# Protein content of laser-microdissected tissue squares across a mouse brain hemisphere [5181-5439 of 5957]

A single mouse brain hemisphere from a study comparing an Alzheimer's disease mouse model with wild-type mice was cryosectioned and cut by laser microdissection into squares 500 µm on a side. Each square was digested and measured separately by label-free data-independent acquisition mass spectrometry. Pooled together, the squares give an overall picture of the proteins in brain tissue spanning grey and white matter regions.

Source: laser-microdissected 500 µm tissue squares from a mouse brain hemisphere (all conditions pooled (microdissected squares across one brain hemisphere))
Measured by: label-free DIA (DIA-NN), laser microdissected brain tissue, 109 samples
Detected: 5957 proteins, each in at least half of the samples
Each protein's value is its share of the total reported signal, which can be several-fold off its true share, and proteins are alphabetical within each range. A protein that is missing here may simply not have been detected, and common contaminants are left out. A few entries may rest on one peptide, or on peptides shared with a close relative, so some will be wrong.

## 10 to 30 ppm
Dual serine/threonine and tyrosine protein kinase (Dstyk)
MKI67 FHA domain-interacting nucleolar phosphoprotein (Nifk)
Rhotekin (Rtkn)
TRAF-type zinc finger domain-containing protein 1 (Trafd1)

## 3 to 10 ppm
Angio-associated migratory protein (Aamp)
ATP-binding cassette sub-family C member 9 (Abcc9)
Alpha/beta hydrolase domain-containing protein 17B (Abhd17b)
Angiotensin-converting enzyme 2 (Ace2)
N-acyl-aromatic-L-amino acid amidohydrolase (carboxylate-forming) (Acy3)
Disintegrin and metalloproteinase domain-containing protein 9 (Adam9)
Uncharacterized aarF domain-containing protein kinase 5 (Adck5)
Aftiphilin (Aftph)
Allograft inflammatory factor 1 (Aif1)
Alpha-methylacyl-CoA racemase (Amacr)
N-acetylglucosamine-6-phosphate deacetylase (Amdhd2)
AP-4 complex subunit sigma-1 (Ap4s1)
Amyloid-beta A4 precursor protein-binding family A member 2 (Apba2)
RNA helicase aquarius (Aqr)
Apoptosis-resistant E3 ubiquitin protein ligase 1 (Arel1)
Rho GTPase-activating protein 6 (Arhgap6)
Rho guanine nucleotide exchange factor 17 (Arhgef17)
AT-rich interactive domain-containing protein 1A (Arid1a)
ADP-ribosylation factor-like protein 10 (Arl10)
Ubiquitin-like protein ATG12 (Atg12)
Phospholipid-transporting ATPase 11C (Atp11c)
Ataxin-1 (Atxn1)
Cell death regulator Aven (Aven)
UDP-GalNAc:beta-1,3-N-acetylgalactosaminyltransferase 1 (B3galnt1)
Bcl2-associated agonist of cell death (Bad)
BBSome complex member BBS1 (Bbs1)
BBSome complex member BBS7 (Bbs7)
Bcl-2-like protein 2 (Bcl2l2)
Bridge-like lipid transfer protein family member 2 (Bltp2)
bMERB domain-containing protein 1 (Bmerb1)
Caspase-7 (Casp7)
Chromobox protein homolog 5 (Cbx5)
Coiled-coil domain-containing protein 25 (Ccdc25)
Coiled-coil domain-containing protein 32 (Ccdc32)
Cyclin-Y-like protein 1 (Ccnyl1)
Centriolar coiled-coil protein of 110 kDa (Ccp110)
ADP-ribosyl cyclase/cyclic ADP-ribose hydrolase 1 (Cd38)
Hsp90 co-chaperone Cdc37-like 1 (Cdc37l1)
Cyclin-dependent kinase 11B (Cdk11b)
Cyclin-dependent kinase 5 activator 1 (Cdk5r1)
CDKN2A-interacting protein (Cdkn2aip)
Centrosomal protein of 97 kDa (Cep97)
Ceramide synthase 1 (Cers1)
Chromatin target of PRMT1 protein (Chtop)
Chloride channel CLIC-like protein 1 (Clcc1)
Contactin-6 (Cntn6)
Conserved oligomeric Golgi complex subunit 8 (Cog8)
Collagen alpha-1(XVIII) chain (Col18a1)
Ubiquinone biosynthesis protein COQ4 homolog, mitochondrial (Coq4)
Cytoplasmic polyadenylation element-binding protein 4 (Cpeb4)
Complement component receptor 1-like protein (Cr1l)
Cryptochrome-2 (Cry2)
Cleavage stimulation factor subunit 2 tau variant (Cstf2t)
DDB1- and CUL4-associated factor 1 (Dcaf1)
mRNA-decapping enzyme 1A (Dcp1a)
DCN1-like protein 5 (Dcun1d5)
Probable ATP-dependent RNA helicase DDX20 (Ddx20)
Probable ATP-dependent RNA helicase DDX28 (Ddx28)
Protein DENND6B (Dennd6b)
DNA fragmentation factor subunit alpha (Dffa)
Exosome complex exonuclease RRP44 (Dis3)
DnaJ homolog subfamily B member 12 (Dnajb12)
Mitochondrial import inner membrane translocase subunit TIM14 (Dnajc19)
Dynein axonemal light chain 1 (Dnal1)
Diphthine methyl ester synthase (Dph5)
Segment polarity protein dishevelled homolog DVL-1 (Dvl1)
Endonuclease/exonuclease/phosphatase family domain-containing protein 1 (Eepd1)
Ephrin type-B receptor 3 (Ephb3)
Ergosterol biosynthetic protein 28 homolog (Erg28)
Steroid hormone receptor ERR1 (Esrra)
Soluble lamin-associated protein of 75 kDa (Fam169a)
Protein FAM185A (Fam185a)
Protocadherin Fat 3 (Fat3)
F-box only protein 10 (Fbxo10)
Protein fem-1 homolog A-A (Fem1aa)
Protein fem-1 homolog B (Fem1b)
Fibroblast growth factor receptor 1 (Fgfr1)
Vascular endothelial growth factor receptor 1 (Flt1)
FERM and PDZ domain-containing protein 4 (Frmpd4)
Fibroblast growth factor receptor substrate 3 (Frs3)
Alpha-(1,6)-fucosyltransferase (Fut8)
Frataxin, mitochondrial (Fxn)
GA-binding protein alpha chain (Gabpa)
Neutral alpha-glucosidase C (Ganc)
H/ACA ribonucleoprotein complex subunit 1 (Gar1)
GAS2-like protein 1 (Gas2l1)
GRB10-interacting GYF protein 1 (Gigyf1)
Gap junction gamma-3 protein (Gjc3)
Glycine receptor subunit beta (Glrb)
Golgi-associated PDZ and coiled-coil motif-containing protein (Gopc)
Growth factor receptor-bound protein 14 (Grb14)
Glutamate receptor ionotropic, kainate 4 (Grik4)
Glutamate receptor ionotropic, NMDA 3A (Grin3a)
Glutathione S-transferase theta-2 (Gstt2)
General transcription factor 3C polypeptide 4 (Gtf3c4)
H-2 class I histocompatibility antigen, K-B alpha chain (H2-K1)
HEAT repeat-containing protein 1 (Heatr1)
Homeobox-containing protein 1 (Hmbox1)
Porphobilinogen deaminase (Hmbs)
ICOS ligand (Icoslg)
Iduronate 2-sulfatase (Ids)
Intraflagellar transport protein 81 homolog (Ift81)
Insulin-like growth factor 1 receptor (Igf1r)
Phosphatidylinositol polyphosphate 5-phosphatase type IV (Inpp5e)
Inhibitory synaptic factor 1 (Insyn1)
Integrator complex subunit 9 (Ints9)
KN motif and ankyrin repeat domain-containing protein 2 (Kank2)
Voltage-gated potassium channel subunit beta-3 (Kcnab3)
A-type potassium channel modulatory protein KCNIP1 (Kcnip1)
Kinesin-like protein KIFC3 (Kifc3)
Kelch domain-containing protein 7A (Klhdc7a)
LEM domain-containing protein 2 (Lemd2)
Galectin-8 (Lgals8)
Serine/threonine-protein kinase LMTK2 (Lmtk2)
Lon protease homolog 2, peroxisomal (Lonp2)
Lipoma-preferred partner homolog (Lpp)
Leucine-rich repeat and fibronectin type-III domain-containing protein 4 (Lrfn4)
MAGE family member E2 (Magee2)
Mannosyl-oligosaccharide 1,2-alpha-mannosidase IB (Man1a2)
C-Jun-amino-terminal kinase-interacting protein 1 (Mapk8ip1)
C-Jun-amino-terminal kinase-interacting protein 2 (Mapk8ip2)
Midasin (Mdn1)
Mesoderm-specific transcript protein (Mest)
Lactadherin (Mfge8)
E3 ubiquitin-protein ligase MIB2 (Mib2)
Ubiquitin carboxyl-terminal hydrolase MINDY-1 (Mindy1)
Maestro heat-like repeat-containing protein family member 1 (Mroh1)
Large ribosomal subunit protein uL18m (Mrpl18)
Large ribosomal subunit protein bL27m (Mrpl27)
Small ribosomal subunit protein bS16m (Mrps16)
Small ribosomal subunit protein bS18m (Mrps18c)
Small ribosomal subunit protein uS7m (Mrps7)
Myocardin-related transcription factor B (Mrtfb)
Methylsterol monooxygenase 1 (Msmo1)
Phosphatidylinositol-3,5-bisphosphate 3-phosphatase MTMR3 (Mtmr3)
NEDD4-binding protein 1 (N4bp1)
RNA cytidine acetyltransferase (Nat10)
NADH dehydrogenase (ubiquinone) complex I, assembly factor 6 (Ndufaf6)
Nectin-1 (Nectin1)
Serine/threonine-protein kinase Nek4 (Nek4)
Glucocorticoid receptor (Nr3c1)
Neuropilin-2 (Nrp2)
Cytosolic 5'-nucleotidase 1A (Nt5c1a)
5'-nucleotidase (Nt5e)
Olfactory receptor (Olfr516)
Probable tRNA N6-adenosine threonylcarbamoyltransferase (Osgep)
P2X purinoceptor 7 (P2rx7)
P2Y purinoceptor 12 (P2ry12)
p21-activated protein kinase-interacting protein 1 (Pak1ip1)
Protocadherin-19 (Pcdh19)
Protocadherin beta-14 (Pcdhb14)
Programmed cell death protein 2 (Pdcd2)
Programmed cell death protein 4 (Pdcd4)
Phosducin-like protein 3 (Pdcl3)
Inactive tyrosine-protein kinase PEAK1 (Peak1)
Peroxisomal ATPase PEX1 (Pex1)
Phosphorylase b kinase gamma catalytic chain, skeletal muscle/heart isoform (Phkg1)
Phosphatidylinositol 4-phosphate 3-kinase C2 domain-containing subunit alpha (Pik3c2a)
Serine/threonine-protein kinase N2 (Pkn2)
Pleckstrin homology domain-containing family A member 7 (Plekha7)
Pleckstrin homology domain-containing family B member 1 (Plekhb1)
Plexin domain-containing protein 1 (Plxdc1)
Plexin-B3 (Plxnb3)
Phosphomevalonate kinase (Pmvk)
Bifunctional polynucleotide phosphatase/kinase (Pnkp)
DNA-directed RNA polymerases I, II, and III subunit RPABC1 (Polr2e)
Protein phosphatase 1 regulatory subunit 12B (Ppp1r12b)
Serine/threonine-protein kinase D1 (Prkd1)
Protein arginine N-methyltransferase 3 (Prmt3)
Proline-rich protein 14 (Prr14)
Proteasome activator complex subunit 4 (Psme4)
Receptor-type tyrosine-protein phosphatase mu (Ptprm)
Pumilio homolog 2 (Pum2)
Periodic tryptophan protein 1 homolog (Pwp1)
RNA-binding Raly-like protein (Ralyl)
RasGEF domain family, member 1A (Rasgef1a)
RanBP-type and C3HC4-type zinc finger-containing protein 1 (Rbck1)
RalBP1-associated Eps domain-containing protein 1 (Reps1)
Protein RER1 (Rer1)
Raftlin (Rftn1)
Ral guanine nucleotide dissociation stimulator-like 2 (Rgl2)
Chaperone Ric-8B (Ric8b)
Retinaldehyde-binding protein 1 (Rlbp1)
Small ribosomal subunit protein eS27 (Rps27)
Ribosomal protein S6 kinase alpha-4 (Rps6ka4)
Ribosome biogenesis regulatory protein homolog (Rrs1)
Stearoyl-CoA desaturase 2 (Scd2)
Translocation protein SEC63 homolog (Sec63)
Semaphorin-4F (Sema4f)
Alpha-1-antitrypsin 1-1 (Serpina1a/Serpina1c)
Nucleotide exchange factor SIL1 (Sil1)
Signal-induced proliferation-associated 1-like protein 3 (Sipa1l3)
Sodium-dependent phosphate transporter 2 (Slc20a2)
Solute carrier family 25 member 16 (Slc25a16)
Peroxisomal membrane protein PMP34 (Slc25a17)
Solute carrier family 25 member 33 (Slc25a33)
Neutral amino acid uniporter 4 (Slc36a4)
Large neutral amino acids transporter small subunit 4 (Slc43a2)
SLIT and NTRK-like protein 2 (Slitrk2)
Survival of motor neuron-related-splicing factor 30 (Smndc1)
Acid sphingomyelinase-like phosphodiesterase 3b (Smpdl3b)
Sorting nexin-9 (Snx9)
Sterol O-acyltransferase 1 (Soat1)
Spindlin-1 (Spin1)
SLIT-ROBO Rho GTPase-activating protein 1 (Srgap1)
Serine/arginine repetitive matrix protein 1 (Srrm1)
Serine/arginine-rich splicing factor 6 (Srsf6)
AMSH-like protease (Stambpl1)
Metalloreductase STEAP3 (Steap3)
Stomatin (Stom)
Syntaxin-2 (Stx2)
Syntaxin-binding protein 4 (Stxbp4)
KICSTOR complex protein SZT2 (Szt2)
TBC1 domain family member 9 (Tbc1d9)
Transducin beta-like protein 2 (Tbl2)
Dual specificity testis-specific protein kinase 1 (Tesk1)
Tuftelin-interacting protein 11 (Tfip11)
Trimethylguanosine synthase (Tgs1)
Talin rod domain-containing protein 1 (Tlnrd1)
Transmembrane and coiled-coil domain protein 3 (Tmcc3)
Protein TMED8 (Tmed8)
Transmembrane protein 106B (Tmem106b)
BOS complex subunit TMEM147 (Tmem147)
Transmembrane protein 168 (Tmem168)
Transmembrane protein 201 (Tmem201)
Transmembrane protein 222 (Tmem222)
Transmembrane protein 229A (Tmem229a)
Transmembrane protein 234 (Tmem234)
Trimeric intracellular cation channel type A (Tmem38a)
Transmembrane protein 62 (Tmem62)
Tensin-3 (Tns3)
DNA topoisomerase 3-beta-1 (Top3b)
EKC/KEOPS complex subunit Tprkb (Tprkb)
Trafficking kinesin-binding protein 1 (Trak1)
E3 ubiquitin-protein ligase TRIM33 (Trim33)
E3 ubiquitin-protein ligase TRIM37 (Trim37)
tRNA (guanine(10)-N(2))-methyltransferase TRMT11 (Trmt11)
Short transient receptor potential channel 4-associated protein (Trpc4ap)
Tetraspanin-15 (Tspan15)
Tetratricopeptide repeat protein 33 (Ttc33)
Tetratricopeptide repeat protein 8 (Ttc8)
Ubiquitin-associated protein 1 (Ubap1)
Ubiquitin-like protein 3 (Ubl3)
Uridine-cytidine kinase 1 (Uck1)
Netrin receptor UNC5C (Unc5c)
Protein unc-79 homolog (Unc79)
Ubiquitin carboxyl-terminal hydrolase 54 (Usp54)
UDP-glucuronic acid decarboxylase 1 (Uxs1)
Vacuolar ATPase assembly protein VMA22 (Vma22)
Pre-mRNA-splicing factor SYF1 (Xab2)
Protein YIPF3 (Yipf3)
Zinc finger CCCH domain-containing protein 11A (Zc3h11a)
Palmitoyltransferase ZDHHC21 (Zdhhc21)
Abscission/NoCut checkpoint regulator (Zfyve19)
Zinc-regulated GTPase metalloprotein activator 1 (Zng1)